Proteins of the female wild-type FVB mouse heart (1 to 270 of 3248)

Hearts were collected from female wild-type FVB mice used as controls in a study of mice carrying one inactivated copy of Prdm16, a transcriptional regulator linked to human cardiomyopathy. The protein-containing interphase from a lipid extraction of the tissue was digested and measured by label-free mass spectrometry.

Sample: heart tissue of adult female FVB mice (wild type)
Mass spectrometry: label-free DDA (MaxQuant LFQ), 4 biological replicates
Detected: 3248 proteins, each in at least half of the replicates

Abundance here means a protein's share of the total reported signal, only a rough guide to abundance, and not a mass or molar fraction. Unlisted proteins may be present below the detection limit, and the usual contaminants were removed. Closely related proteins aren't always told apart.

| symbol | protein name | abundance (%) |
| --- | --- | --- |
| Ttn | Titin | 7 |
| Myh6 | Myosin-6 | 5.5 |
| Actc1 | Actin, alpha cardiac muscle 1 | 2.8 |
| Myl3 | Myosin light chain 3 | 1.9 |
| Atp5f1a | ATP synthase F(1) complex subunit alpha, mitochondrial | 1.8 |
| Atp5f1b | ATP synthase F(1) complex catalytic subunit beta, mitochondrial | 1.5 |
| Hadha | Trifunctional enzyme subunit alpha, mitochondrial | 1.4 |
| Mdh2 | Malate dehydrogenase, mitochondrial | 1.4 |
| Aco2 | Aconitate hydratase, mitochondrial | 1.4 |
| Idh2 | Isocitrate dehydrogenase [NADP], mitochondrial | 1.2 |
| Mybpc3 | Myosin-binding protein C, cardiac-type | 1.1 |
| Hba-a1 | Alpha globin 1 | 1 |
| Slc25a4 | ADP/ATP translocase 1 | 1 |
| Hadhb | Trifunctional enzyme subunit beta, mitochondrial | 1 |
| Hbb-b2 | Hemoglobin subunit beta-2 | 0.9 |
| Got2 | Aspartate aminotransferase, mitochondrial | 0.84 |
| Actn2 | Alpha-actinin-2 | 0.8 |
| Myl2 | Myosin regulatory light chain 2, ventricular/cardiac muscle isoform | 0.78 |
| Tpm1 | Tropomyosin alpha-1 chain | 0.74 |
| Cs | Citrate synthase, mitochondrial | 0.74 |
| Acadm | Medium-chain specific acyl-CoA dehydrogenase, mitochondrial | 0.7 |
| Alb | Albumin | 0.68 |
| Ogdh | 2-oxoglutarate dehydrogenase complex component E1 | 0.68 |
| Acat1 | Acetyl-CoA acetyltransferase, mitochondrial | 0.67 |
| Atp5pd | ATP synthase peripheral stalk subunit d, mitochondrial | 0.66 |
| Fabp3 | Fatty acid-binding protein, heart | 0.63 |
| Ckmt2 | Creatine kinase S-type, mitochondrial | 0.63 |
| Atp2a2 | Sarcoplasmic/endoplasmic reticulum calcium ATPase 2 | 0.58 |
| Acadl | Long-chain specific acyl-CoA dehydrogenase, mitochondrial | 0.57 |
| Myom2 | Myomesin 2 | 0.55 |
| Etfa | Electron transfer flavoprotein subunit alpha, mitochondrial | 0.54 |
| Ldb3 | LIM domain-binding protein 3 | 0.53 |
| Hbb-b1 | Hemoglobin subunit beta-1 | 0.51 |
| Nnt | NAD(P) transhydrogenase, mitochondrial | 0.51 |
| Etfb | Electron transfer flavoprotein subunit beta | 0.49 |
| Cryab | Alpha-crystallin B chain | 0.48 |
| Des | Desmin | 0.48 |
| Tnnc1 | Troponin C, slow skeletal and cardiac muscles | 0.45 |
| Mtco2 | Cytochrome c oxidase subunit 2 | 0.45 |
| Uqcrc1 | Cytochrome b-c1 complex subunit 1, mitochondrial | 0.44 |
| Hspd1 | 60 kDa heat shock protein, mitochondrial | 0.44 |
| Ndufs1 | NADH-ubiquinone oxidoreductase 75 kDa subunit, mitochondrial | 0.42 |
| Myom1 | Myomesin-1 | 0.41 |
| Uqcrfs1 | Cytochrome b-c1 complex subunit Rieske, mitochondrial | 0.41 |
| Dsp | Desmoplakin | 0.4 |
| Acaa2 | 3-ketoacyl-CoA thiolase, mitochondrial | 0.4 |
| Eci1 | Enoyl-CoA delta isomerase 1, mitochondrial | 0.39 |
| Acsl1 | Long-chain-fatty-acid--CoA ligase 1 | 0.39 |
| Acadvl | Very long-chain specific acyl-CoA dehydrogenase, mitochondrial | 0.37 |
| Atp5po | ATP synthase peripheral stalk subunit OSCP, mitochondrial | 0.37 |
| Eno3 | Beta-enolase | 0.36 |
| Sptan1 | Spectrin alpha chain, non-erythrocytic 1 | 0.36 |
| Myh4 | Myosin-4 | 0.35 |
| Mdh1 | Malate dehydrogenase, cytoplasmic | 0.34 |
| Dld | Dihydrolipoyl dehydrogenase, mitochondrial | 0.34 |
| Hspa8 | Heat shock cognate 71 kDa protein | 0.33 |
| Aldoa | Fructose-bisphosphate aldolase A | 0.33 |
| Got1 | Aspartate aminotransferase, cytoplasmic | 0.33 |
| Srl | Sarcalumenin | 0.33 |
| Ldhb | L-lactate dehydrogenase B chain | 0.33 |
| Myoz2 | Myozenin-2 | 0.33 |
| Sdhb | Succinate dehydrogenase [ubiquinone] iron-sulfur subunit, mitochondrial | 0.32 |
| Fh | Fumarate hydratase, mitochondrial | 0.32 |
| Decr1 | 2,4-dienoyl-CoA reductase [(3E)-enoyl-CoA-producing], mitochondrial | 0.32 |
| Mb | Myoglobin | 0.31 |
| Pygm | Glycogen phosphorylase, muscle form | 0.31 |
| Immt | MICOS complex subunit Mic60 | 0.31 |
| Flnc | Filamin-C | 0.31 |
| Atp5mf | ATP synthase F(0) complex subunit f, mitochondrial | 0.3 |
| Dlat | Dihydrolipoyllysine-residue acetyltransferase component of pyruvate dehydrogenase complex, mitochondrial | 0.3 |
| Prdx5 | Peroxiredoxin-5, mitochondrial | 0.3 |
| Vcl | Vinculin | 0.29 |
| Cycs | Cytochrome c, somatic | 0.29 |
| Sucla2 | Succinate--CoA ligase [ADP-forming] subunit beta, mitochondrial | 0.28 |
| Cox4i1 | Cytochrome c oxidase subunit 4 isoform 1, mitochondrial | 0.28 |
| Pgk1 | Phosphoglycerate kinase 1 | 0.28 |
| Ckm | Creatine kinase M-type | 0.27 |
| Tufm | Elongation factor Tu, mitochondrial | 0.27 |
| Uqcrb | Cytochrome b-c1 complex subunit 7 | 0.27 |
| Tnnt2 | Troponin T, cardiac muscle | 0.27 |
| Crat | Carnitine O-acetyltransferase | 0.27 |
| Vdac1 | Non-selective voltage-gated ion channel VDAC1 | 0.26 |
| Etfdh | Electron transfer flavoprotein-ubiquinone oxidoreductase, mitochondrial | 0.26 |
| Pkm | Pyruvate kinase PKM | 0.26 |
| H2az2/H2az1 | Histone H2A.V | 0.26 |
| Ndufv1 | NADH dehydrogenase [ubiquinone] flavoprotein 1, mitochondrial | 0.26 |
| Ak1 | Adenylate kinase isoenzyme 1 | 0.25 |
| Hspa9 | Stress-70 protein, mitochondrial | 0.25 |
| Cyc1 | Cytochrome c1, heme protein, mitochondrial | 0.25 |
| Plec | Plectin | 0.25 |
| Ndufa8 | NADH dehydrogenase [ubiquinone] 1 alpha subcomplex subunit 8 | 0.24 |
| Myh3 | Myosin-3 | 0.24 |
| H4c1 | Histone H4 | 0.23 |
| Ryr2 | Ryanodine receptor 2 | 0.23 |
| Ndrg2 | Protein NDRG2 | 0.23 |
| Cox6c | Cytochrome c oxidase subunit 6C | 0.22 |
| Atp5pb | ATP synthase peripheral stalk subunit b, mitochondrial | 0.22 |
| Nebl | Nebulette | 0.22 |
| Eef1a2 | Elongation factor 1-alpha 2 | 0.22 |
| Uqcrq | Cytochrome b-c1 complex subunit 8 | 0.22 |
| Cox6b1 | Cytochrome c oxidase subunit 6B1 | 0.22 |
| Tln1 | Talin-1 | 0.21 |
| Lama2 | Laminin subunit alpha-2 | 0.21 |
| Ldha | L-lactate dehydrogenase A chain | 0.21 |
| Acads | Short-chain specific acyl-CoA dehydrogenase, mitochondrial | 0.21 |
| Sdha | Succinate dehydrogenase [ubiquinone] flavoprotein subunit, mitochondrial | 0.21 |
| Echs1 | Enoyl-CoA hydratase, mitochondrial | 0.2 |
| Tuba1b | Tubulin alpha-1B chain | 0.2 |
| Hspg2 | Basement membrane-specific heparan sulfate proteoglycan core protein | 0.19 |
| Col6a3 | Collagen, type VI, alpha 3 | 0.19 |
| Pdha1 | Pyruvate dehydrogenase E1 component subunit alpha, somatic form, mitochondrial | 0.19 |
| Atp5f1c | ATP synthase F(1) complex subunit gamma, mitochondrial | 0.19 |
| Ndufa10 | NADH dehydrogenase [ubiquinone] 1 alpha subcomplex subunit 10, mitochondrial | 0.19 |
| Hsp90ab1 | Heat shock protein HSP 90-beta | 0.19 |
| Atp5f1d | ATP synthase F(1) complex subunit delta, mitochondrial | 0.19 |
| Idh3a | Isocitrate dehydrogenase [NAD] subunit alpha, mitochondrial | 0.19 |
| Dlst | Dihydrolipoyllysine-residue succinyltransferase component of 2-oxoglutarate dehydrogenase complex, mitochondrial | 0.19 |
| Hist1h2bp/H2bc12/H2bc4/… | Histone H2B type 1-P | 0.19 |
| Fhl2 | Four and a half LIM domains protein 2 | 0.18 |
| Sptbn1 | Spectrin beta chain, non-erythrocytic 1 | 0.18 |
| Ndufs3 | NADH dehydrogenase [ubiquinone] iron-sulfur protein 3, mitochondrial | 0.18 |
| Hsd17b10 | 3-hydroxyacyl-CoA dehydrogenase type-2 | 0.18 |
| Gapdh | Glyceraldehyde-3-phosphate dehydrogenase | 0.17 |
| Idh3b | Isocitrate dehydrogenase | 0.17 |
| Fgg | Fibrinogen gamma chain | 0.17 |
| Eef2 | Elongation factor 2 | 0.17 |
| Obscn | non-specific serine/threonine protein kinase | 0.17 |
| Tpm3 | Tropomyosin 3, gamma | 0.17 |
| Tnni3 | Troponin I, cardiac muscle | 0.17 |
| Uqcrc2 | Cytochrome b-c1 complex subunit 2, mitochondrial | 0.17 |
| Gatd3 | Glutamine amidotransferase-like class 1 domain-containing protein 3, mitochondrial | 0.16 |
| Sod2 | Superoxide dismutase [Mn], mitochondrial | 0.16 |
| Ndufs2 | NADH dehydrogenase [ubiquinone] iron-sulfur protein 2, mitochondrial | 0.16 |
| Naca | Nascent polypeptide-associated complex subunit alpha, muscle-specific form | 0.16 |
| Tpi1 | Triosephosphate isomerase | 0.16 |
| Ivd | Isovaleryl-CoA dehydrogenase, mitochondrial | 0.16 |
| Gstm2 | Glutathione S-transferase Mu 2 | 0.16 |
| Ahnak | AHNAK nucleoprotein | 0.16 |
| Atp1a1 | Sodium/potassium-transporting ATPase subunit alpha-1 | 0.16 |
| Cox5a | Cytochrome c oxidase subunit 5A, mitochondrial | 0.16 |
| Nme2 | Nucleoside diphosphate kinase B | 0.15 |
| Lamc1 | Laminin subunit gamma-1 | 0.15 |
| Fga | Fibrinogen alpha chain | 0.15 |
| Myh9 | Myosin-9 | 0.15 |
| Cpt1b | Carnitine O-palmitoyltransferase 1, muscle isoform | 0.15 |
| Ndufs6 | NADH dehydrogenase [ubiquinone] iron-sulfur protein 6, mitochondrial | 0.15 |
| Aldh6a1 | Methylmalonate-semialdehyde/malonate-semialdehyde dehydrogenase [acylating], mitochondrial | 0.15 |
| Nid1 | Nidogen-1 | 0.14 |
| Oxct1 | Succinyl-CoA:3-ketoacid coenzyme A transferase 1, mitochondrial | 0.14 |
| Dmd | Dystrophin | 0.14 |
| Actg1 | Actin, cytoplasmic 2 | 0.14 |
| Flna | Filamin-A | 0.14 |
| Pdhb | Pyruvate dehydrogenase E1 component subunit beta, mitochondrial | 0.14 |
| Pdlim5 | PDZ and LIM domain protein 5 | 0.14 |
| Pgm1 | Phosphoglucomutase-1 | 0.14 |
| Myh7 | Myosin-7 | 0.14 |
| Gm20425 |  | 0.14 |
| Nipsnap2 | Protein NipSnap homolog 2 | 0.14 |
| Vim | Vimentin | 0.13 |
| Hspe1 | 10 kDa heat shock protein, mitochondrial | 0.13 |
| H1-3 | Histone H1.3 | 0.13 |
| Pygb | Glycogen phosphorylase, brain form | 0.13 |
| Ndufa13 | NADH dehydrogenase [ubiquinone] 1 alpha subcomplex subunit 13 | 0.13 |
| Slc25a5 | ADP/ATP translocase 2 | 0.13 |
| Acot13 | Acyl-coenzyme A thioesterase 13 | 0.13 |
| Cpt2 | Carnitine O-palmitoyltransferase 2, mitochondrial | 0.13 |
| Suclg1 | Succinate--CoA ligase [ADP/GDP-forming] subunit alpha, mitochondrial | 0.13 |
| Fbn1 | Fibrillin-1 | 0.12 |
| Ndufc2 | NADH dehydrogenase [ubiquinone] 1 subunit C2 | 0.12 |
| Slc25a13 | Electrogenic aspartate/glutamate antiporter SLC25A13, mitochondrial | 0.12 |
| Sorbs2 | Sorbin and SH3 domain-containing protein 2 | 0.12 |
| Lamb1 | Laminin subunit beta-1 | 0.12 |
| Ndufa12 | NADH dehydrogenase [ubiquinone] 1 alpha subcomplex subunit 12 | 0.12 |
| S100a1 | Protein S100-A1 | 0.12 |
| Ehd4 | EH domain-containing protein 4 | 0.12 |
| Hadh | Hydroxyacyl-coenzyme A dehydrogenase, mitochondrial | 0.11 |
| Lmna | Prelamin-A/C | 0.11 |
| Tubb4b | Tubulin beta-4B chain | 0.11 |
| Pkp2 | Plakophilin-2 | 0.11 |
| Eno1 | Alpha-enolase | 0.11 |
| Dync1h1 | Cytoplasmic dynein 1 heavy chain 1 | 0.11 |
| Ppia | Peptidyl-prolyl cis-trans isomerase A | 0.11 |
| Ndufs4 | NADH dehydrogenase [ubiquinone] iron-sulfur protein 4, mitochondrial | 0.11 |
| Aldh2 | Aldehyde dehydrogenase, mitochondrial | 0.11 |
| Vdac2 | Non-selective voltage-gated ion channel VDAC2 | 0.11 |
| Ndufs5 | NADH dehydrogenase [ubiquinone] iron-sulfur protein 5 | 0.1 |
| Gpi | Glucose-6-phosphate isomerase | 0.1 |
| Vcp | Transitional endoplasmic reticulum ATPase | 0.1 |
| Ndufb1 | NADH dehydrogenase [ubiquinone] 1 beta subcomplex subunit 1 | 0.099 |
| Ndufb4 | NADH dehydrogenase [ubiquinone] 1 beta subcomplex subunit 4 | 0.099 |
| Pgam2 | Phosphoglycerate mutase 2 | 0.099 |
| Slc25a12 | Electrogenic aspartate/glutamate antiporter SLC25A12, mitochondrial | 0.098 |
| Acot2 | Acyl-coenzyme A thioesterase 2, mitochondrial | 0.098 |
| Pdia3 | Protein disulfide-isomerase A3 | 0.098 |
| Atp1b1 | Sodium/potassium-transporting ATPase subunit beta-1 | 0.097 |
| Hibadh | 3-hydroxyisobutyrate dehydrogenase, mitochondrial | 0.097 |
| Pfkm | ATP-dependent 6-phosphofructokinase, muscle type | 0.095 |
| Ndufb10 | NADH dehydrogenase [ubiquinone] 1 beta subcomplex subunit 10 | 0.094 |
| Atp5pf | ATP synthase peripheral stalk subunit F6, mitochondrial | 0.094 |
| Atp5me | ATP synthase F(0) complex subunit e, mitochondrial | 0.094 |
| Lamb2 | Laminin subunit beta-2 | 0.094 |
| Ndufb3 | NADH dehydrogenase [ubiquinone] 1 beta subcomplex subunit 3 | 0.093 |
| Acss1 | Acetyl-coenzyme A synthetase 2-like, mitochondrial | 0.093 |
| Prdx1 | Peroxiredoxin-1 | 0.093 |
| Ndufv2 | NADH dehydrogenase [ubiquinone] flavoprotein 2, mitochondrial | 0.092 |
| Jup | Junction plakoglobin | 0.091 |
| Pcca | Propionyl-CoA carboxylase alpha chain, mitochondrial | 0.091 |
| Sorbs1 | Sorbin and SH3 domain-containing protein 1 | 0.09 |
| Ehd2 | EH domain-containing protein 2 | 0.089 |
| Hspb1 | Heat shock protein beta-1 | 0.089 |
| Fabp4 | Fatty acid-binding protein, adipocyte | 0.088 |
| Crip2 | Cysteine-rich protein 2 | 0.085 |
| Ndufa9 | NADH dehydrogenase [ubiquinone] 1 alpha subcomplex subunit 9, mitochondrial | 0.084 |
| Serpina3k | Serine protease inhibitor A3K | 0.084 |
| Chchd3 | MICOS complex subunit Mic19 | 0.084 |
| Mpc2 | Mitochondrial pyruvate carrier 2 | 0.083 |
| Coq8a | Atypical kinase COQ8A, mitochondrial | 0.083 |
| Col6a1 | Collagen alpha-1(VI) chain | 0.082 |
| Pdhx | Pyruvate dehydrogenase protein X component, mitochondrial | 0.082 |
| Aifm1 | Apoptosis-inducing factor 1, mitochondrial | 0.082 |
| Fth1 | Ferritin heavy chain | 0.08 |
| Hspb6 | Heat shock protein beta-6 | 0.08 |
| Ywhae | 14-3-3 protein epsilon | 0.08 |
| Phb1 | Prohibitin 1 | 0.079 |
| Cd36 | Platelet glycoprotein 4 | 0.079 |
| Ndufs8 | NADH dehydrogenase [ubiquinone] iron-sulfur protein 8, mitochondrial | 0.077 |
| Anxa6 | Annexin A6 | 0.077 |
| Bcat2 | Branched-chain-amino-acid aminotransferase, mitochondrial | 0.077 |
| Col1a1 | Collagen alpha-1(I) chain | 0.076 |
| Ndufb8 | NADH dehydrogenase [ubiquinone] 1 beta subcomplex subunit 8, mitochondrial | 0.076 |
| Trim72 | Tripartite motif-containing protein 72 | 0.075 |
| H1-4 | Histone H1.4 | 0.075 |
| Prdx6 | Peroxiredoxin-6 | 0.074 |
| Cox5b | Cytochrome c oxidase subunit 5B, mitochondrial | 0.074 |
| Ephx2 | Bifunctional epoxide hydrolase 2 | 0.073 |
| Hspa5 | Endoplasmic reticulum chaperone BiP | 0.073 |
| Serpina1c/Serpina1a | Alpha-1-antitrypsin 1-3 | 0.073 |
| Cavin2 | Caveolae-associated protein 2 | 0.073 |
| Bdh1 | D-beta-hydroxybutyrate dehydrogenase, mitochondrial | 0.073 |
| Gstm1 | Glutathione S-transferase Mu 1 | 0.072 |
| Anxa5 | Annexin A5 | 0.072 |
| Ndufb9 | NADH dehydrogenase [ubiquinone] 1 beta subcomplex subunit 9 | 0.07 |
| Rps27a/Uba52/Ubb/… | Ubiquitin-ribosomal protein eS31 fusion protein | 0.069 |
| Ywhaz | 14-3-3 protein zeta/delta | 0.068 |
| Anxa2 | Annexin A2 | 0.068 |
| Idh3g | Isocitrate dehydrogenase [NAD] subunit gamma 1, mitochondrial | 0.067 |
| Casq2 | Calsequestrin-2 | 0.067 |
| Hk2 | Hexokinase-2 | 0.067 |
| Ech1 | Delta(3,5)-Delta(2,4)-dienoyl-CoA isomerase, mitochondrial | 0.066 |
| Adprhl1 | Inactive ADP-ribosyltransferase ARH2 | 0.066 |
| Ppp2r1a | Serine/threonine-protein phosphatase 2A 65 kDa regulatory subunit A alpha isoform | 0.066 |
| Tln2 | Talin 2 | 0.065 |
| Ogdhl | 2-oxoglutarate dehydrogenase-like, mitochondrial | 0.065 |
| Ctnna1 | Catenin alpha-1 | 0.065 |
| Pccb | Propionyl-CoA carboxylase beta chain, mitochondrial | 0.065 |
| Cisd1 | CDGSH iron-sulfur domain-containing protein 1 | 0.064 |
| Cavin1 | Caveolae-associated protein 1 | 0.064 |
| Samm50 | Sorting and assembly machinery component 50 homolog | 0.064 |
| Ndufab1 | Acyl carrier protein, mitochondrial | 0.063 |
| Phb2 | Prohibitin-2 | 0.063 |
| Hsdl2 | Hydroxysteroid dehydrogenase-like protein 2 | 0.063 |
| Apoa1 | Apolipoprotein A-I | 0.062 |
| Gstp1/Gstp2 | Glutathione S-transferase P 1 | 0.062 |
| Acad12 | Acyl-Coenzyme A dehydrogenase family, member 12 | 0.062 |
| Ndufa4 | Cytochrome c oxidase subunit NDUFA4 | 0.062 |
| Tuba4a | Tubulin alpha-4A chain | 0.062 |
| Vwa8 | von Willebrand factor A domain-containing protein 8 | 0.061 |
| Vdac3 | Non-selective voltage-gated ion channel VDAC3 | 0.061 |
| Ndufb7 | NADH dehydrogenase [ubiquinone] 1 beta subcomplex subunit 7 | 0.06 |
| Pzp | Pregnancy zone protein | 0.059 |

The most abundant proteins are contractile components (titin, Myh6, cardiac actin, myosin light chains) together with mitochondrial ATP synthase, TCA-cycle and beta-oxidation enzymes, reflecting the heart's reliance on oxidative metabolism. Alpha and beta globins and albumin sit near the top, a sign of blood retained in the tissue.